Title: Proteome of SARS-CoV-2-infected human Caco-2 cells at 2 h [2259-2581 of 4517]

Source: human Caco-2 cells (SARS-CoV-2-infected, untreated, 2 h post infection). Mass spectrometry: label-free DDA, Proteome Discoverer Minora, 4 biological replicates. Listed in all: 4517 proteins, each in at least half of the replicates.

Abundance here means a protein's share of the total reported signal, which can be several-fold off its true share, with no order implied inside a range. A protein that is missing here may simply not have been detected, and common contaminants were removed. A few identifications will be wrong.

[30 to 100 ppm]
AAMDC (Mth938 domain-containing protein)
AAR2 (Protein AAR2 homolog)
AARSD1 (Alanyl-tRNA editing protein Aarsd1)
AATF (Protein AATF)
ABCB6 (ATP-binding cassette sub-family B member 6)
ABI1 (Abl interactor 1)
ACAD11 (Acyl-CoA dehydrogenase family member 11)
ACADS (Short-chain specific acyl-CoA dehydrogenase, mitochondrial)
ADISSP (Adipose-secreted signaling protein)
ADPGK (ADP-dependent glucokinase)
AGK (Acylglycerol kinase, mitochondrial)
AK6 (Adenylate kinase isoenzyme 6)
AP2S1 (AP-2 complex subunit sigma)
ARFIP2 (Arfaptin-2)
ARHGEF16 (Rho guanine nucleotide exchange factor 16)
ARL3 (ADP-ribosylation factor-like protein 3)
ARL6IP1 (ADP-ribosylation factor-like protein 6-interacting protein 1)
ARRB1 (Beta-arrestin-1)
ATP6V1F (V-type proton ATPase subunit F)
BAG3 (BAG family molecular chaperone regulator 3)
BAIAP2 (BAR/IMD domain-containing adapter protein 2)
BCAR1 (Breast cancer anti-estrogen resistance protein 1)
BCL2L1 (Bcl-2-like protein 1)
BDH1 (D-beta-hydroxybutyrate dehydrogenase, mitochondrial)
BLVRA (Biliverdin reductase A)
BUD23 (18S rRNA (guanine-N(7))-methyltransferase)
CASP8 (Caspase-8)
CCDC51 (Mitochondrial potassium channel)
CDK5 (Cyclin-dependent kinase 5)
CDK5RAP3 (CDK5 regulatory subunit-associated protein 3)
CDK7 (Cyclin-dependent kinase 7)
CFAP20 (Cilia- and flagella-associated protein 20)
CFDP1 (Craniofacial development protein 1)
CHDH (Choline dehydrogenase, mitochondrial)
CHEK1 (Serine/threonine-protein kinase Chk1)
CHID1 (Chitinase domain-containing protein 1)
CHMP1B (Charged multivesicular body protein 1b)
CHTOP (Chromatin target of PRMT1 protein)
CLPP (ATP-dependent Clp protease proteolytic subunit, mitochondrial)
CNOT9 (CCR4-NOT transcription complex subunit 9)
CNPY3 (Protein canopy homolog 3)
COPS7A (COP9 signalosome complex subunit 7a)
CPPED1 (Serine/threonine-protein phosphatase CPPED1)
CPS1 (Carbamoyl-phosphate synthase [ammonia], mitochondrial)
CSK (Tyrosine-protein kinase CSK)
CTBP2 (C-terminal-binding protein 2)
CWC22 (Pre-mRNA-splicing factor CWC22 homolog)
CWC27 (Spliceosome-associated protein CWC27 homolog)
DCAF13 (DDB1- and CUL4-associated factor 13)
DCDC2 (Doublecortin domain-containing protein 2)
DCTN4 (Dynactin subunit 4)
DCUN1D1 (DCN1-like protein 1)
DDRGK1 (DDRGK domain-containing protein 1)
DERA (Deoxyribose-phosphate aldolase)
DHRS11 (Dehydrogenase/reductase SDR family member 11)
DHX29 (ATP-dependent RNA helicase DHX29)
DHX36 (ATP-dependent DNA/RNA helicase DHX36)
DLGAP4 (Disks large-associated protein 4)
DNAAF10 (Dynein axonemal assembly factor 10)
DPM1 (Dolichol-phosphate mannosyltransferase subunit 1)
DPP7 (Dipeptidyl peptidase 2)
ECE1 (Endothelin-converting enzyme 1)
ELP1 (Elongator complex protein 1)
EMC7 (Endoplasmic reticulum membrane protein complex subunit 7)
EXOSC4 (Exosome complex component RRP41)
EXOSC6 (Exosome complex component MTR3)
FAF1 (FAS-associated factor 1)
FAHD2A (Oxaloacetate tautomerase FAHD2A, mitochondrial)
FANCI (Fanconi anemia group I protein)
FAR1 (Fatty acyl-CoA reductase 1)
FDX1 (Adrenodoxin, mitochondrial)
FIS1 (Mitochondrial fission 1 protein)
FMR1 (Fragile X messenger ribonucleoprotein 1)
FN3K (Fructosamine-3-kinase)
FSCN1 (Fascin)
GATAD2A (Transcriptional repressor p66-alpha)
GCLC (Glutamate--cysteine ligase catalytic subunit)
GIGYF2 (GRB10-interacting GYF protein 2)
GIPC1 (PDZ domain-containing protein GIPC1)
GMFB (Glia maturation factor beta)
GNPAT (Dihydroxyacetone phosphate acyltransferase)
GNPNAT1 (Glucosamine 6-phosphate N-acetyltransferase)
GSDME (Gasdermin-E)
GSK3B (Glycogen synthase kinase-3 beta)
GSTM3 (Glutathione S-transferase Mu 3)
GTF3C1 (General transcription factor 3C polypeptide 1)
GTPBP10 (GTP-binding protein 10)
HGH1 (Protein HGH1 homolog)
HIKESHI (Protein Hikeshi)
HMGCS2 (Hydroxymethylglutaryl-CoA synthase, mitochondrial)
HMMR (Hyaluronan mediated motility receptor)
HNRNPLL (Heterogeneous nuclear ribonucleoprotein L-like)
HTATSF1 (17S U2 SnRNP complex component HTATSF1)
IBA57 (Iron-sulfur cluster assembly factor IBA57, mitochondrial)
ILK (Scaffold protein ILK)
IPO11 (Importin-11)
IRGQ (Immunity-related GTPase family Q protein)
ITSN1 (Intersectin-1)
KCT2 (Keratinocyte-associated transmembrane protein 2)
LCLAT1 (Lysocardiolipin acyltransferase 1)
LSG1 (Large subunit GTPase 1 homolog)
LSM12 (Protein LSM12)
LSM4 (U6 snRNA-associated Sm-like protein LSm4)
LSM8 (U6 snRNA-associated Sm-like protein LSm8)
MAK16 (Protein MAK16 homolog)
MAP2K2 (Dual specificity mitogen-activated protein kinase kinase 2)
MAPK13 (Mitogen-activated protein kinase 13)
MCCC1 (Methylcrotonoyl-CoA carboxylase subunit alpha, mitochondrial)
MCU (Calcium uniporter protein, mitochondrial)
MDC1 (Mediator of DNA damage checkpoint protein 1)
MEMO1 (Protein MEMO1)
MFAP1 (Microfibrillar-associated protein 1)
MGME1 (Mitochondrial genome maintenance exonuclease 1)
MMUT (Methylmalonyl-CoA mutase, mitochondrial)
MPI (Mannose-6-phosphate isomerase)
MRPL21 (Large ribosomal subunit protein bL21m)
MRPL55 (Large ribosomal subunit protein mL55)
MSI2 (RNA-binding protein Musashi homolog 2)
MTA1 (Metastasis-associated protein MTA1)
MTHFD1L (Monofunctional C1-tetrahydrofolate synthase, mitochondrial)
MVK (Mevalonate kinase)
NDRG1 (Protein NDRG1)
NDUFAF3 (NADH dehydrogenase [ubiquinone] 1 alpha subcomplex assembly factor 3)
NDUFAF7 (Protein arginine methyltransferase NDUFAF7, mitochondrial)
NDUFS5 (NADH dehydrogenase [ubiquinone] iron-sulfur protein 5)
NIF3L1 (NIF3-like protein 1)
NLRP10 (NACHT, LRR and PYD domains-containing protein 10)
NOB1 (RNA-binding protein NOB1)
NOL9 (Polynucleotide 5'-hydroxyl-kinase NOL9)
NOP9 (Nucleolar protein 9)
NRBP1 (Nuclear receptor-binding protein)
NRDC (Nardilysin)
NTPCR (Cancer-related nucleoside-triphosphatase)
NUCKS1 (Nuclear ubiquitous casein and cyclin-dependent kinase substrate 1)
NUDT16 (U8 snoRNA-decapping enzyme)
NUDT19 (Acyl-coenzyme A diphosphatase NUDT19)
NUDT9 (ADP-ribose pyrophosphatase, mitochondrial)
OAS3 (2'-5'-oligoadenylate synthase 3)
OGA (Protein O-GlcNAcase)
OSTC (Oligosaccharyltransferase complex subunit OSTC)
OVCA2 (Esterase OVCA2)
PAAF1 (Proteasomal ATPase-associated factor 1)
PAK4 (Serine/threonine-protein kinase PAK 4)
PAM16 (Mitochondrial import inner membrane translocase subunit TIM16)
PC (Pyruvate carboxylase, mitochondrial)
PCYT1A (Choline-phosphate cytidylyltransferase A)
PDCL3 (Phosducin-like protein 3)
PEX19 (Peroxisomal biogenesis factor 19)
PIGU (GPI-anchor transamidase component PIGU)
PIK3C2A (Phosphatidylinositol 4-phosphate 3-kinase C2 domain-containing subunit alpha)
PIP4K2C (Phosphatidylinositol 5-phosphate 4-kinase type-2 gamma)
PNO1 (RNA-binding protein PNO1)
POLE3 (DNA polymerase epsilon subunit 3)
POLR1A (DNA-directed RNA polymerase I subunit RPA1)
POLR1E (DNA-directed RNA polymerase I subunit RPA49)
PPHLN1 (Periphilin-1)
PPIE (Peptidyl-prolyl cis-trans isomerase E)
PPM1H (Protein phosphatase 1H)
PPP2R5E (Serine/threonine-protein phosphatase 2A 56 kDa regulatory subunit epsilon isoform)
PPP4R2 (Serine/threonine-protein phosphatase 4 regulatory subunit 2)
PPP4R3A (Serine/threonine-protein phosphatase 4 regulatory subunit 3A)
PPWD1 (Peptidylprolyl isomerase domain and WD repeat-containing protein 1)
PRKCI (Protein kinase C iota type)
PYCR3 (Pyrroline-5-carboxylate reductase 3)
RAB11B (Ras-related protein Rab-11B)
RAB11FIP1 (Rab11 family-interacting protein 1)
RAB35 (Ras-related protein Rab-35)
RABGAP1 (Rab GTPase-activating protein 1)
RBM22 (Pre-mRNA-splicing factor RBM22)
RBMX (RNA-binding motif protein, X chromosome)
RCL1 (RNA 3'-terminal phosphate cyclase-like protein)
RCOR1 (REST corepressor 1)
RLIG1 (RNA ligase 1)
RNASEH2A (Ribonuclease H2 subunit A)
RNASEH2C (Ribonuclease H2 subunit C)
RNF20 (E3 ubiquitin-protein ligase BRE1A)
RNF40 (E3 ubiquitin-protein ligase BRE1B)
RO60 (RNA-binding protein RO60)
SAMHD1 (Deoxynucleoside triphosphate triphosphohydrolase SAMHD1)
SBNO1 (Protein strawberry notch homolog 1)
SCAF4 (SR-related and CTD-associated factor 4)
SCAMP3 (Secretory carrier-associated membrane protein 3)
SCD (Stearoyl-CoA desaturase)
SCRIB (Protein scribble homolog)
SEC61B (Protein transport protein Sec61 subunit beta)
SERPINB6 (Serpin B6)
SH3BGRL2 (SH3 domain-binding glutamic acid-rich-like protein 2)
SI (Sucrase-isomaltase, intestinal)
SKIC2 (Superkiller complex protein 2)
SLC25A4 (ADP/ATP translocase 1)
SLC67A1 (Solute carrier family 67 member A1)
SMARCE1 (SWI/SNF-related matrix-associated actin-dependent regulator of chromatin subfamily E member 1)
SMPD4 (Sphingomyelin phosphodiesterase 4)
SNAP23 (Synaptosomal-associated protein 23)
SPC24 (Kinetochore protein Spc24)
SPCS2 (Signal peptidase complex subunit 2)
SPINT2 (Kunitz-type protease inhibitor 2)
STAM (Signal transducing adapter molecule 1)
STIM1 (Stromal interaction molecule 1)
STT3B (Dolichyl-diphosphooligosaccharide--protein glycosyltransferase subunit STT3B)
STX12 (Syntaxin-12)
STX7 (Syntaxin-7)
SULT1A4 (Sulfotransferase 1A4)
SUN1 (SUN domain-containing protein 1)
SURF2 (Surfeit locus protein 2)
SVIL (Supervillin)
TACC3 (Transforming acidic coiled-coil-containing protein 3)
TGOLN2 (Trans-Golgi network integral membrane protein 2)
TIAL1 (Nucleolysin TIAR)
TIMM9 (Mitochondrial import inner membrane translocase subunit Tim9)
TK1 (Thymidine kinase, cytosolic)
TMEM205 (Transmembrane protein 205)
TRAM1 (Translocating chain-associated membrane protein 1)
TUBB2A (Tubulin beta-2A chain)
TUBGCP2 (Gamma-tubulin complex component 2)
UAP1 (UDP-N-acetylhexosamine pyrophosphorylase)
UBA3 (NEDD8-activating enzyme E1 catalytic subunit)
UBE2S (Ubiquitin-conjugating enzyme E2 S)
UBL4A (Ubiquitin-like protein 4A)
UBXN4 (UBX domain-containing protein 4)
UGT1A6 (UDP-glucuronosyltransferase 1A6)
UQCC2 (Ubiquinol-cytochrome c reductase complex assembly factor 2)
USP15 (Ubiquitin carboxyl-terminal hydrolase 15)
UTP6 (U3 small nucleolar RNA-associated protein 6 homolog)
VPS26B (Vacuolar protein sorting-associated protein 26B)
WDR46 (WD repeat-containing protein 46)
XRCC1 (DNA repair protein XRCC1)
XRCC4 (DNA repair protein XRCC4)
YES1 (Tyrosine-protein kinase Yes)
YRDC (Threonylcarbamoyl-AMP synthase)

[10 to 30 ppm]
ALDH16A1 (Aldehyde dehydrogenase family 16 member A1)
AQR (RNA helicase aquarius)
ARMC1 (Armadillo repeat-containing protein 1)
ASAH1 (Acid ceramidase)
ASH2L (Set1/Ash2 histone methyltransferase complex subunit ASH2)
ATP6V1D (V-type proton ATPase subunit D)
ATP6V1G1 (V-type proton ATPase subunit G 1)
BRAT1 (Integrator complex assembly factor BRAT1)
CAMSAP3 (Calmodulin-regulated spectrin-associated protein 3)
CARHSP1 (Calcium-regulated heat-stable protein 1)
CCDC134 (Coiled-coil domain-containing protein 134)
CCDC25 (Coiled-coil domain-containing protein 25)
CD46 (Membrane cofactor protein)
CDCA3 (Cell division cycle-associated protein 3)
CDK9 (Cyclin-dependent kinase 9)
CHAF1B (Chromatin assembly factor 1 subunit B)
CKMT1A (Creatine kinase U-type, mitochondrial)
CLPTM1L (Lipid scramblase CLPTM1L)
CMBL (Carboxymethylenebutenolidase homolog)
COX20 (Cytochrome c oxidase assembly protein COX20, mitochondrial)
CPSF4 (Cleavage and polyadenylation specificity factor subunit 4)
CRYBG2 (Beta/gamma crystallin domain-containing protein 2)
CUL2 (Cullin-2)
CUTA (Protein CutA)
DDX28 (Probable ATP-dependent RNA helicase DDX28)
DHRS4 (Dehydrogenase/reductase SDR family member 4)
ENAH (Protein enabled homolog)
ENY2 (Transcription and mRNA export factor ENY2)
EPS15L1 (Epidermal growth factor receptor substrate 15-like 1)
EXOSC5 (Exosome complex component RRP46)
FAM83H (Protein FAM83H)
GALK2 (N-acetylgalactosamine kinase)
GLRX (Glutaredoxin-1)
HINT3 (Adenosine 5'-monophosphoramidase HINT3)
HOOK1 (Protein Hook homolog 1)
IPO8 (Importin-8)
JMJD6 (Bifunctional arginine demethylase and lysyl-hydroxylase JMJD6)
KIF23 (Kinesin-like protein KIF23)
KIF2C (Kinesin-like protein KIF2C)
KPNA6 (Importin subunit alpha-7)
L1RE1 (LINE-1 retrotransposable element ORF1 protein)
LARP7 (La-related protein 7)
LARS2 (Leucine--tRNA ligase, mitochondrial)
LIMS1 (LIM and senescent cell antigen-like-containing domain protein 1)
LIN7C (Protein lin-7 homolog C)
LRRC57 (Leucine-rich repeat-containing protein 57)
LSM3 (U6 snRNA-associated Sm-like protein LSm3)
MBNL1 (Muscleblind-like protein 1)
MRPS11 (Small ribosomal subunit protein uS11m)
MRPS12 (Small ribosomal subunit protein uS12m)
MUC13 (Mucin-13)
MYO6 (Unconventional myosin-VI)
NDUFB5 (NADH dehydrogenase [ubiquinone] 1 beta subcomplex subunit 5, mitochondrial)
NDUFC2 (NADH dehydrogenase [ubiquinone] 1 subunit C2)
PIN1 (Peptidyl-prolyl cis-trans isomerase NIMA-interacting 1)
POLR2D (DNA-directed RNA polymerase II subunit RPB4)
POP1 (Ribonucleases P/MRP protein subunit POP1)
PPIL4 (Peptidyl-prolyl cis-trans isomerase-like 4)
PREB (Guanine nucleotide-exchange factor SEC12)
RABL3 (Rab-like protein 3)
RER1 (Protein RER1)
RHOG (Rho-related GTP-binding protein RhoG)
RMDN1 (Regulator of microtubule dynamics protein 1)
RSU1 (Ras suppressor protein 1)
SDHAF2 (Succinate dehydrogenase assembly factor 2, mitochondrial)
SEC23B (Protein transport protein Sec23B)
SETD3 (Actin-histidine N-methyltransferase)
SLC35B2 (Adenosine 3'-phospho 5'-phosphosulfate transporter 1)
SLC38A2 (Sodium-coupled neutral amino acid symporter 2)
SMAP (Small acidic protein)
SNAP29 (Synaptosomal-associated protein 29)
SNX4 (Sorting nexin-4)
SORBS1 (Sorbin and SH3 domain-containing protein 1)
SPCS3 (Signal peptidase complex subunit 3)
SPOUT1 (28S rRNA (uridine-N(3))-methyltransferase)
SRP19 (Signal recognition particle 19 kDa protein)
STAG2 (Cohesin subunit SA-2)
TBC1D13 (TBC1 domain family member 13)
TBC1D4 (TBC1 domain family member 4)
TBCD (Tubulin-specific chaperone D)
TDRD7 (Tudor domain-containing protein 7)
TFIP11 (Tuftelin-interacting protein 11)
THEM6 (Protein THEM6)
TMEM11 (Transmembrane protein 11, mitochondrial)
TMT1B (Thiol S-methyltransferase TMT1B)
TNKS1BP1 (182 kDa tankyrase-1-binding protein)
TP53RK (EKC/KEOPS complex subunit TP53RK)
TPRN (Taperin)
TSPAN13 (Tetraspanin-13)
TSPAN6 (Tetraspanin-6)
VAMP8 (Vesicle-associated membrane protein 8)
WDR75 (WD repeat-containing protein 75)
ZFPL1 (Zinc finger protein-like 1)